== 5572898 (Exuperantia SAM-like domain-containing protein), Aedes aegypti [Q16TW3] ==

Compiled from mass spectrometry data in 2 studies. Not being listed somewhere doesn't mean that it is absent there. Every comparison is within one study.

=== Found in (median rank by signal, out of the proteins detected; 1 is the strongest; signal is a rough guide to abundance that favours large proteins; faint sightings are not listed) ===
- embryo (Aedes aegypti with Wolbachia pipientis): rank 100 of 1000 (1 study)
- testis (Aedes aegypti with Wolbachia pipientis): rank 380 of 2400 (1 study)
- adult female: rank 310 of 450 (1 study)

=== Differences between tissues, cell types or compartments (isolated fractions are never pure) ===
- early embryo vs testis — Aedes aegypti — 2.1-fold higher (n=3)